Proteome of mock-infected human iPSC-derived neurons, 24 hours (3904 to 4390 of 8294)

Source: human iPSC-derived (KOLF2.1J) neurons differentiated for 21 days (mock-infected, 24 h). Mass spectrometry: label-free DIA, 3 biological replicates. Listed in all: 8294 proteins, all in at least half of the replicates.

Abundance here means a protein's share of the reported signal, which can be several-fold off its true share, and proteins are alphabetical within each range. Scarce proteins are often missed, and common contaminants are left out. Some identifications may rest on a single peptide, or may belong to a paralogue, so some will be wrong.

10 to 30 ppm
  AAMP Angio-associated migratory cell protein
  AAR2 Protein AAR2 homolog
  ABCB10 ATP-binding cassette sub-family B member 10, mitochondrial
  ABHD17B Alpha/beta hydrolase domain-containing protein 17B
  ABHD17C Alpha/beta hydrolase domain-containing protein 17C
  ABHD5 1-acylglycerol-3-phosphate O-acyltransferase ABHD5
  ABL1/ABL2 Tyrosine-protein kinase ABL1
  ACBD6 Acyl-CoA-binding domain-containing protein 6
  ACSF3 Malonate--CoA ligase ACSF3, mitochondrial
  ACVR1B Activin receptor type-1B
  ADAM23 Disintegrin and metalloproteinase domain-containing protein 23
  ADCY8 Adenylate cyclase type 8
  ADCY9 Adenylate cyclase type 9
  ADGRL1 Adhesion G protein-coupled receptor L1
  AGAP2 Arf-GAP with GTPase, ANK repeat and PH domain-containing protein 2
  AHCTF1 Protein ELYS
  AHDC1 Transcription factor Gibbin
  AK4 Adenylate kinase 4, mitochondrial
  ALG11 GDP-Man:Man(3)GlcNAc(2)-PP-Dol alpha-1,2-mannosyltransferase
  ALKBH4 Alpha-ketoglutarate-dependent dioxygenase alkB homolog 4
  ALKBH5 RNA demethylase ALKBH5
  AMFR E3 ubiquitin-protein ligase AMFR
  ANAPC1 Anaphase-promoting complex subunit 1
  ANKIB1 Ankyrin repeat and IBR domain-containing protein 1
  ANKLE2 Ankyrin repeat and LEM domain-containing protein 2
  ANKRD13B/ANKRD13D Ankyrin repeat domain-containing protein 13B
  ANO8 Anoctamin-8
  APC2 Adenomatous polyposis coli protein 2
  ARFIP2 Arfaptin-2
  ARHGAP17 Rho GTPase-activating protein 17
  ARHGAP23 Rho GTPase-activating protein 23
  ARHGAP33 Rho GTPase-activating protein 33
  ARHGAP5 Rho GTPase-activating protein 5
  ARHGEF10L Rho guanine nucleotide exchange factor 10-like protein
  ARID3A AT-rich interactive domain-containing protein 3A
  ARL6IP4 ADP-ribosylation factor-like protein 6-interacting protein 4
  ASAP2 Arf-GAP with SH3 domain, ANK repeat and PH domain-containing protein 2
  ASCC1 Activating signal cointegrator 1 complex subunit 1
  ASL Argininosuccinate lyase
  ATG101 Autophagy-related protein 101
  ATG13 Autophagy-related protein 13
  ATG16L1 Autophagy-related protein 16-1
  ATG5 Autophagy protein 5
  ATOX1 Copper transport protein ATOX1
  ATP11C Phospholipid-transporting ATPase IG
  ATP4A Potassium-transporting ATPase alpha chain 1
  ATP5IF1 ATPase inhibitor, mitochondrial
  ATP7A Copper-transporting ATPase 1
  ATRN Attractin
  ATXN2 Ataxin-2
  B4GALNT1 Beta-1,4 N-acetylgalactosaminyltransferase 1
  BCCIP BRCA2 and CDKN1A-interacting protein
  BIRC6 Dual E2 ubiquitin-conjugating enzyme/E3 ubiquitin-protein ligase BIRC6
  BOP1 Ribosome biogenesis protein BOP1
  BPTF Nucleosome-remodeling factor subunit BPTF
  BRAP BRCA1-associated protein
  BRINP3 BMP/retinoic acid-inducible neural-specific protein 3
  BROX BRO1 domain-containing protein BROX
  C1orf198 Uncharacterized protein C1orf198
  CA11 Carbonic anhydrase-related protein 11
  CBLN1 Cerebellin-1
  CCDC134 Coiled-coil domain-containing protein 134
  CCM2 Cerebral cavernous malformations 2 protein
  CCNK Cyclin-K
  CCNYL1 Cyclin-Y-like protein 1
  CCS Copper chaperone for superoxide dismutase
  CDC123 Translation initiation factor eIF2 assembly protein
  CDC42BPA Serine/threonine-protein kinase MRCK alpha
  CDK1 Cyclin-dependent kinase 1
  CDK5RAP3 CDK5 regulatory subunit-associated protein 3
  CDK6 Cyclin-dependent kinase 6
  CDKAL1 Threonylcarbamoyladenosine tRNA methylthiotransferase
  CEBPZ CCAAT/enhancer-binding protein zeta
  CEP170B Centrosomal protein of 170 kDa protein B
  CHGA Chromogranin-A
  CHP1 Calcineurin B homologous protein 1
  CIAO2B Cytosolic iron-sulfur assembly component 2B
  CLTB Clathrin light chain B
  COA3 Cytochrome c oxidase assembly factor 3 homolog, mitochondrial
  COG3 Conserved oligomeric Golgi complex subunit 3
  COG4 Conserved oligomeric Golgi complex subunit 4
  COG5 Conserved oligomeric Golgi complex subunit 5
  COIL Coilin
  COL6A1 Collagen alpha-1(VI) chain
  COQ5 2-methoxy-6-polyprenyl-1,4-benzoquinol methylase, mitochondrial
  COX17 Cytochrome c oxidase copper chaperone
  CPEB2 Cytoplasmic polyadenylation element-binding protein 2
  CPLX1 Complexin-1
  CPNE7 Copine-7
  CRADD Death domain-containing protein CRADD
  CREG1 Protein CREG1
  CTDNEP1 CTD nuclear envelope phosphatase 1
  CYP4X1 Cytochrome P450 4X1
  D2HGDH D-2-hydroxyglutarate dehydrogenase, mitochondrial
  DACT3 Dapper homolog 3
  DAGLB Diacylglycerol lipase-beta
  DBR1 Lariat debranching enzyme
  DCK Deoxycytidine kinase
  DCPS m7GpppX diphosphatase
  DDHD1 Phospholipase DDHD1
  DDX20 Probable ATP-dependent RNA helicase DDX20
  DDX24 ATP-dependent RNA helicase DDX24
  DDX52 Probable ATP-dependent RNA helicase DDX52
  DDX54 ATP-dependent RNA helicase DDX54
  DDX56 Probable ATP-dependent RNA helicase DDX56
  DEGS1 Sphingolipid delta(4)-desaturase DES1
  DENND10/DENND10P1 DENN domain-containing protein 10
  DERL2 Derlin-2
  DGLUCY D-glutamate cyclase, mitochondrial
  DHRS11 Dehydrogenase/reductase SDR family member 11
  DHRS4/DHRS4L1 Dehydrogenase/reductase SDR family member 4
  DHX16 Pre-mRNA-splicing factor ATP-dependent RNA helicase DHX16
  DIDO1 Death-inducer obliterator 1
  DLG1 Disks large homolog 1
  DLG5 Disks large homolog 5
  DMAC2L ATP synthase subunit s, mitochondrial
  DMAP1 DNA methyltransferase 1-associated protein 1
  DNAJB2 DnaJ homolog subfamily B member 2
  DNPEP Aspartyl aminopeptidase
  DYRK1B Dual specificity tyrosine-phosphorylation-regulated kinase 1B
  DYSF Dysferlin
  ECEL1 Endothelin-converting enzyme-like 1
  ECSIT Evolutionarily conserved signaling intermediate in Toll pathway, mitochondrial
  EFNA3 Ephrin-A3
  EIF4ENIF1 Eukaryotic translation initiation factor 4E transporter
  ELMO1 Engulfment and cell motility protein 1
  ELP2 Elongator complex protein 2
  EMG1 Ribosomal RNA small subunit methyltransferase NEP1
  ENDOG Endonuclease G, mitochondrial
  ENGASE Cytosolic endo-beta-N-acetylglucosaminidase
  ERCC2 General transcription and DNA repair factor IIH helicase subunit XPD
  EXOSC5 Exosome complex component RRP46
  EXOSC9 Exosome complex component RRP45
  EZR Ezrin
  FAM114A2 Protein FAM114A2
  FAM20B Glycosaminoglycan xylosylkinase
  FARS2 Phenylalanine--tRNA ligase, mitochondrial
  FASTKD5 FAST kinase domain-containing protein 5, mitochondrial
  FBXO21 F-box only protein 21
  FBXO30 F-box only protein 30
  FBXO42 F-box only protein 42
  FBXO45 F-box/SPRY domain-containing protein 1
  FBXW9 F-box/WD repeat-containing protein 9
  FIG4 Polyphosphoinositide phosphatase
  FKBP15 FK506-binding protein 15
  FKBP9 Peptidyl-prolyl cis-trans isomerase FKBP9
  FUNDC2 FUN14 domain-containing protein 2
  FUT8 Alpha-(1,6)-fucosyltransferase
  GALNS N-acetylgalactosamine-6-sulfatase
  GAREM2 GRB2-associated and regulator of MAPK protein 2
  GCA Grancalcin
  GDAP2 Ganglioside-induced differentiation-associated protein 2
  GDNF Glial cell line-derived neurotrophic factor
  GFM2 Ribosome-releasing factor 2, mitochondrial
  GLA Alpha-galactosidase A
  GLCCI1 Glucocorticoid-induced transcript 1 protein
  GLRX5 Glutaredoxin-related protein 5, mitochondrial
  GNB4 Guanine nucleotide-binding protein subunit beta-4
  GNPAT Dihydroxyacetone phosphate acyltransferase
  GPR107 Protein GPR107
  GPRASP2 G-protein coupled receptor-associated sorting protein 2
  GRAMD4 GRAM domain-containing protein 4
  GREB1 Protein GREB1
  GRIA3 Glutamate receptor 3
  GRID1 Glutamate receptor ionotropic, delta-1
  GRIK2 Glutamate receptor ionotropic, kainate 2
  GSTK1 Glutathione S-transferase kappa 1
  GTF3C2 General transcription factor 3C polypeptide 2
  GTF3C3 General transcription factor 3C polypeptide 3
  GTPBP3 5-taurinomethyluridine-[tRNA] synthase subunit GTPB3, mitochondrial
  GUF1 Translation factor GUF1, mitochondrial
  HERC2 E3 ubiquitin-protein ligase HERC2
  HEXIM1 Protein HEXIM1
  HOOK3 Protein Hook homolog 3
  HS6ST1/HS6ST3 Heparan-sulfate 6-O-sulfotransferase 1
  HSD17B8 (3R)-3-hydroxyacyl-CoA dehydrogenase
  ICA1/ICA1L Islet cell autoantigen 1
  ICMT Protein-S-isoprenylcysteine O-methyltransferase
  IMP3 U3 small nucleolar ribonucleoprotein protein IMP3
  INTS11 Integrator complex subunit 11
  INTS3 Integrator complex subunit 3
  IPO11 Importin-11
  IQGAP1 Ras GTPase-activating-like protein IQGAP1
  IRF2BPL Probable E3 ubiquitin-protein ligase IRF2BPL
  ITCH E3 ubiquitin-protein ligase Itchy homolog
  JAKMIP2 Janus kinase and microtubule-interacting protein 2
  KBTBD2 Kelch repeat and BTB domain-containing protein 2
  KCNA3/KCNA5/KCNA2/… Potassium voltage-gated channel subfamily A member 3
  KCNAB2 Voltage-gated potassium channel subunit beta-2
  KCTD21/KCTD1 BTB/POZ domain-containing protein KCTD21
  KCTD7 BTB/POZ domain-containing protein KCTD7
  KGD4 Alpha-ketoglutarate dehydrogenase component 4
  KIAA1549 UPF0606 protein KIAA1549
  KRR1 KRR1 small subunit processome component homolog
  KRTCAP2 Dolichyl-diphosphooligosaccharide--protein glycosyltransferase subunit KCP2
  LAMC1 Laminin subunit gamma-1
  LARP4B La-related protein 4B
  LARP7 La-related protein 7
  LDB3 LIM domain-binding protein 3
  LGALS8 Galectin-8
  LHFPL2 LHFPL tetraspan subfamily member 2 protein
  LIMK2 LIM domain kinase 2
  LMF2 Lipase maturation factor 2
  LRFN3 Leucine-rich repeat and fibronectin type-III domain-containing protein 3
  LRRC20 Leucine-rich repeat-containing protein 20
  LRRC8D Volume-regulated anion channel subunit LRRC8D
  LRWD1 Leucine-rich repeat and WD repeat-containing protein 1
  LSG1 Large subunit GTPase 1 homolog
  LTN1 E3 ubiquitin-protein ligase listerin
  LYPLAL1 Lysophospholipase-like protein 1
  LZIC Protein LZIC
  LZTS1 Leucine zipper putative tumor suppressor 1
  MACO1 Macoilin
  MAD2L1 Mitotic spindle assembly checkpoint protein MAD2A
  MAK16 Protein MAK16 homolog
  MAP3K7 Mitogen-activated protein kinase kinase kinase 7
  MAP7D2 MAP7 domain-containing protein 2
  MAP7D3 MAP7 domain-containing protein 3
  MAPK7 Mitogen-activated protein kinase 7
  MAPK8IP1 C-Jun-amino-terminal kinase-interacting protein 1
  MARK4 MAP/microtubule affinity-regulating kinase 4
  MARS2 Methionine--tRNA ligase, mitochondrial
  MBD3 Methyl-CpG-binding domain protein 3
  MCAT Malonyl-CoA-acyl carrier protein transacylase, mitochondrial
  MCF2L Guanine nucleotide exchange factor DBS
  MDC1 Mediator of DNA damage checkpoint protein 1
  MDK Midkine
  MED24 Mediator of RNA polymerase II transcription subunit 24
  METTL17 Ribosome assembly protein METTL17, mitochondrial
  METTL26 Methyltransferase-like 26
  METTL5 rRNA N(6)-adenosine-methyltransferase METTL5
  MFAP1 Microfibrillar-associated protein 1
  MICOS10 MICOS complex subunit MIC10
  MICU1 Calcium uptake protein 1, mitochondrial
  MICU3 Calcium uptake protein 3, mitochondrial
  MIEF1 Mitochondrial dynamics protein MIEF1
  MIOS GATOR2 complex protein MIOS
  MLLT11 Protein AF1q
  MON1B Vacuolar fusion protein MON1 homolog B
  MORF4L1 Mortality factor 4-like protein 1
  MOSPD2 Motile sperm domain-containing protein 2
  MPP1 55 kDa erythrocyte membrane protein
  MRPL43 Large ribosomal subunit protein mL43
  MRPL57 Large ribosomal subunit protein mL63
  MRPS24 Small ribosomal subunit protein uS3m
  MRPS26 Small ribosomal subunit protein mS26
  MRS2 Magnesium transporter MRS2 homolog, mitochondrial
  MRTFA Myocardin-related transcription factor A
  MSRB2 Methionine-R-sulfoxide reductase B2, mitochondrial
  MSTO1 Protein misato homolog 1
  MT-ND3 NADH-ubiquinone oxidoreductase chain 3
  MTCL2 Microtubule cross-linking factor 2
  MTFP1 Mitochondrial fission process protein 1
  MTMR3 Phosphatidylinositol-3,5-bisphosphate 3-phosphatase MTMR3
  MTPAP Poly(A) RNA polymerase, mitochondrial
  MTRES1 Mitochondrial transcription rescue factor 1
  MYD88 Myeloid differentiation primary response protein MyD88
  NAGLU Alpha-N-acetylglucosaminidase
  NAP1L5 Nucleosome assembly protein 1-like 5
  NAPRT Nicotinate phosphoribosyltransferase
  NCAN Neurocan core protein
  NCOA7 Nuclear receptor coactivator 7
  NCS1 Neuronal calcium sensor 1
  NDUFB8 NADH dehydrogenase [ubiquinone] 1 beta subcomplex subunit 8, mitochondrial
  NDUFS6 NADH dehydrogenase [ubiquinone] iron-sulfur protein 6, mitochondrial
  NEK7 Serine/threonine-protein kinase Nek7
  NEK9 Serine/threonine-protein kinase Nek9
  NELFA Negative elongation factor A
  NFXL1 NF-X1-type zinc finger protein NFXL1
  NIPBL Nipped-B-like protein
  NKIRAS1 NF-kappa-B inhibitor-interacting Ras-like protein 1
  NKX6-1 Homeobox protein Nkx-6.1
  NME7 Nucleoside diphosphate kinase homolog 7
  NOC2L Nucleolar complex protein 2 homolog
  NOL4L Nucleolar protein 4-like
  NOL6 Nucleolar protein 6
  NOP10 H/ACA ribonucleoprotein complex subunit 3
  NPC1 NPC intracellular cholesterol transporter 1
  NR2F6 Nuclear receptor subfamily 2 group F member 6
  NUDT10 Diphosphoinositol polyphosphate phosphohydrolase 3-alpha
  NUMB Protein numb homolog
  NUP62 Nuclear pore glycoprotein p62
  ODR4 Protein odr-4 homolog
  OLFM2 Noelin-2
  OS9 Protein OS-9
  OSGEPL1 tRNA N6-adenosine threonylcarbamoyltransferase, mitochondrial
  PALS2 Protein PALS2
  PAM16 Mitochondrial import inner membrane translocase subunit TIM16
  PANK3/PANK2 Pantothenate kinase 3
  PBX2/PBX3/PBX1 Pre-B-cell leukemia transcription factor 2
  PCDHB5 Protocadherin beta-5
  PDCD4 Programmed cell death protein 4
  PDE4D 3',5'-cyclic-AMP phosphodiesterase 4D
  PDK3 [Pyruvate dehydrogenase (acetyl-transferring)] kinase isozyme 3, mitochondrial
  PDS5A Sister chromatid cohesion protein PDS5 homolog A
  PDZD8 PDZ domain-containing protein 8
  PEG10 Retrotransposon-derived protein PEG10
  PELI2 E3 ubiquitin-protein ligase pellino homolog 2
  PFDN5 Prefoldin subunit 5
  PGAM4 Probable phosphoglycerate mutase 4
  PGS1 CDP-diacylglycerol--glycerol-3-phosphate 3-phosphatidyltransferase, mitochondrial
  PHKB Phosphorylase b kinase regulatory subunit beta
  PHOX2A/PHOX2B Paired mesoderm homeobox protein 2A
  PHYHIP Phytanoyl-CoA hydroxylase-interacting protein
  PIK3CD Phosphatidylinositol 4,5-bisphosphate 3-kinase catalytic subunit delta isoform
  PLEKHJ1 Pleckstrin homology domain-containing family J member 1
  PLOD1 Procollagen-lysine,2-oxoglutarate 5-dioxygenase 1
  PLXNB2 Plexin-B2
  PNKP Bifunctional polynucleotide phosphatase/kinase
  PNO1 RNA-binding protein PNO1
  PNPLA4 Patatin-like phospholipase domain-containing protein 4
  POLG DNA polymerase subunit gamma-1
  POLR1A DNA-directed RNA polymerase I subunit RPA1
  POLR1F DNA-directed RNA polymerase I subunit RPA43
  POLR2G DNA-directed RNA polymerase II subunit RPB7
  POLR2I DNA-directed RNA polymerase II subunit RPB9
  POLR2L DNA-directed RNA polymerases I, II, and III subunit RPABC5
  POLR3F DNA-directed RNA polymerase III subunit RPC6
  POP1 Ribonucleases P/MRP protein subunit POP1
  PPIP5K1 Inositol hexakisphosphate and diphosphoinositol-pentakisphosphate kinase 1
  PPP1R10 Serine/threonine-protein phosphatase 1 regulatory subunit 10
  PPP1R1A Protein phosphatase 1 regulatory subunit 1A
  PPP1R3F Protein phosphatase 1 regulatory subunit 3F
  PPP6R1 Serine/threonine-protein phosphatase 6 regulatory subunit 1
  PRICKLE2 Prickle-like protein 2
  PRORP Mitochondrial ribonuclease P catalytic subunit
  PRPF39 Pre-mRNA-processing factor 39
  PRPF40B Pre-mRNA-processing factor 40 homolog B
  PRR3 Proline-rich protein 3
  PRSS1/TMPRSS13 Serine protease 1
  PRSS12 Neurotrypsin
  PTPN2 Tyrosine-protein phosphatase non-receptor type 2
  PTRHD1 Putative peptidyl-tRNA hydrolase PTRHD1
  PURB Transcriptional regulator protein Pur-beta
  PVR Poliovirus receptor
  RAB6D/RAB6C Ras-related protein Rab-6D
  RABEPK Rab9 effector protein with kelch motifs
  RABL3 Rab-like protein 3
  RAD21 Double-strand-break repair protein rad21 homolog
  RALGPS2 Ras-specific guanine nucleotide-releasing factor RalGPS2
  RANBP9 Ran-binding protein 9
  RASAL2 Ras GTPase-activating protein nGAP
  RASSF2 Ras association domain-containing protein 2
  RBM33 RNA-binding protein 33
  RBM42 RNA-binding protein 42
  RCHY1 RING finger and CHY zinc finger domain-containing protein 1
  RGL2 Ral guanine nucleotide dissociation stimulator-like 2
  RGPD3/RGPD4 RanBP2-like and GRIP domain-containing protein 3
  RGS3 Regulator of G-protein signaling 3
  RGS7 Regulator of G-protein signaling 7
  RIMS4 Regulating synaptic membrane exocytosis protein 4
  RIOK3 Serine/threonine-protein kinase RIO3
  RNF114 E3 ubiquitin-protein ligase RNF114
  RNF123 E3 ubiquitin-protein ligase RNF123
  RNF25 E3 ubiquitin-protein ligase RNF25
  RPAP1 RNA polymerase II-associated protein 1
  RPP40 Ribonuclease P protein subunit p40
  RPUSD3 Mitochondrial mRNA pseudouridine synthase RPUSD3
  RRP1 Ribosomal RNA processing protein 1 homolog A
  SARDH Sarcosine dehydrogenase, mitochondrial
  SBF2 Myotubularin-related protein 13
  SCAP Sterol regulatory element-binding protein cleavage-activating protein
  SCFD2 Sec1 family domain-containing protein 2
  SCN1A Sodium channel protein type 1 subunit alpha
  SCN2A Sodium channel protein type 2 subunit alpha
  SDHD Succinate dehydrogenase [ubiquinone] cytochrome b small subunit, mitochondrial
  SDK2 Protein sidekick-2
  SELENOF Selenoprotein F
  SEMA4B Semaphorin-4B
  SEPTIN4 Septin-4
  SERPINB1 Leukocyte elastase inhibitor
  SERPINE2 Glia-derived nexin
  SEZ6L Seizure 6-like protein
  SIN3A Paired amphipathic helix protein Sin3a
  SIRT5 NAD-dependent protein deacylase sirtuin-5, mitochondrial
  SLC12A9 Solute carrier family 12 member 9
  SLC16A1 Monocarboxylate transporter 1
  SLC1A1 Excitatory amino acid transporter 3
  SLC1A5 Neutral amino acid transporter B(0)
  SLC22A23 Solute carrier family 22 member 23
  SLC25A17 Peroxisomal membrane protein PMP34
  SLC25A29 Mitochondrial basic amino acids transporter
  SLC25A36 Solute carrier family 25 member 36
  SLC30A7 Zinc transporter 7
  SLC35B1 Solute carrier family 35 member B1
  SLC35F1 Solute carrier family 35 member F1
  SLC41A3 Solute carrier family 41 member 3
  SLC5A3 Sodium/myo-inositol cotransporter
  SLC66A2 Solute carrier family 66 member 2
  SLC7A14 Solute carrier family 7 member 14
  SMG1 Serine/threonine-protein kinase SMG1
  SMG9 Nonsense-mediated mRNA decay factor SMG9
  SMNDC1 Survival of motor neuron-related-splicing factor 30
  SNPH Syntaphilin
  SNTB2 Beta-2-syntrophin
  SNX5 Sorting nexin-5
  SPHK2 Sphingosine kinase 2
  SPNS1 Protein spinster homolog 1
  SPRY4 Protein sprouty homolog 4
  SRCAP Helicase SRCAP
  SSH2 Protein phosphatase Slingshot homolog 2
  STAG2/STAG1 Cohesin subunit SA-2
  STARD10 START domain-containing protein 10
  STARD3NL STARD3 N-terminal-like protein
  STAT5B Signal transducer and activator of transcription 5B
  STK25 Serine/threonine-protein kinase 25
  STMN4 Stathmin-4
  STON2 Stonin-2
  STX18 Syntaxin-18
  STXBP3 Syntaxin-binding protein 3
  SUN1 SUN domain-containing protein 1
  SUPT4H1 Transcription elongation factor SPT4
  SV2C Synaptic vesicle glycoprotein 2C
  SYNE2 Nesprin-2
  SYNJ2BP Synaptojanin-2-binding protein
  SYNM Synemin
  SYVN1 E3 ubiquitin-protein ligase synoviolin
  TAGLN2 Transgelin-2
  TATDN1 Deoxyribonuclease TATDN1
  TAX1BP3 Tax1-binding protein 3
  TBC1D4 TBC1 domain family member 4
  TBK1 Serine/threonine-protein kinase TBK1
  TDG G/T mismatch-specific thymine DNA glycosylase
  TECPR2 Tectonin beta-propeller repeat-containing protein 2
  TERF2 Telomeric repeat-binding factor 2
  TGFBR1 TGF-beta receptor type-1
  TIMM21 Mitochondrial import inner membrane translocase subunit Tim21
  TM2D3 TM2 domain-containing protein 3
  TMCC1 Transmembrane and coiled-coil domains protein 1
  TMED1 Transmembrane emp24 domain-containing protein 1
  TMEM127 Transmembrane protein 127
  TMEM165 Putative divalent cation/proton antiporter TMEM165
  TMEM169 Transmembrane protein 169
  TMEM94 Transmembrane protein 94
  TOMM34 Mitochondrial import receptor subunit TOM34
  TOP2A DNA topoisomerase 2-alpha
  TP53RK EKC/KEOPS complex subunit TP53RK
  TRAF2 TNF receptor-associated factor 2
  TRAF3 TNF receptor-associated factor 3
  TRAPPC14 Trafficking protein particle complex subunit 14
  TRIM24 Transcription intermediary factor 1-alpha
  TRIM32 E3 ubiquitin-protein ligase TRIM32
  TRIM67/TRIM9 Tripartite motif-containing protein 67
  TRIP4 Activating signal cointegrator 1
  TRMT5 tRNA (guanine(37)-N(1))-methyltransferase
  TSPAN14 Tetraspanin-14
  TSPAN2 Tetraspanin-2
  TSPAN9 Tetraspanin-9
  TST Thiosulfate sulfurtransferase
  TTC19 Tetratricopeptide repeat protein 19, mitochondrial
  TTC39C Tetratricopeptide repeat protein 39C
  TUBGCP2 Gamma-tubulin complex component 2
  UBAC2 Ubiquitin-associated domain-containing protein 2
  UBL5 Ubiquitin-like protein 5
  UBQLN2 Ubiquilin-2
  UBR3 E3 ubiquitin-protein ligase UBR3
  UBTD2 Ubiquitin domain-containing protein 2
  UCKL1 Uridine-cytidine kinase-like 1
  USP35 Ubiquitin carboxyl-terminal hydrolase 35
  USP48 Ubiquitin carboxyl-terminal hydrolase 48
  UTP15 U3 small nucleolar RNA-associated protein 15 homolog
  UTP20 Small subunit processome component 20 homolog
  UTP4 U3 small nucleolar RNA-associated protein 4 homolog
  VASH1 Tubulinyl-Tyr carboxypeptidase 1
  VIRMA Protein virilizer homolog
  VMA12 Vacuolar ATPase assembly protein VMA12
  VTI1B Vesicle transport through interaction with t-SNAREs homolog 1B
  WDR33 pre-mRNA 3' end processing protein WDR33
  WDR43 WD repeat-containing protein 43
  WDR45B WD repeat domain phosphoinositide-interacting protein 3
  WDR54 WD repeat-containing protein 54
  WDR75 WD repeat-containing protein 75
  WDR91 WD repeat-containing protein 91
  WDSUB1 WD repeat, SAM and U-box domain-containing protein 1
  WRNIP1 ATPase WRNIP1
  WWP1/WWP2 NEDD4-like E3 ubiquitin-protein ligase WWP1
  XIAP E3 ubiquitin-protein ligase XIAP
  XKR4 XK-related protein 4
  XRN1 5'-3' exoribonuclease 1
  YBEY Endoribonuclease YbeY
  ZC3H11A/ZC3H11B Zinc finger CCCH domain-containing protein 11A
  ZCCHC17 Zinc finger CCHC domain-containing protein 17
  ZFAND1 AN1-type zinc finger protein 1
  ZMIZ1 Zinc finger MIZ domain-containing protein 1
  ZNF346 Zinc finger protein 346
  ZNF532 Zinc finger protein 532
  ZNG1C/ZNG1F/ZNG1A/… Zinc-regulated GTPase metalloprotein activator 1C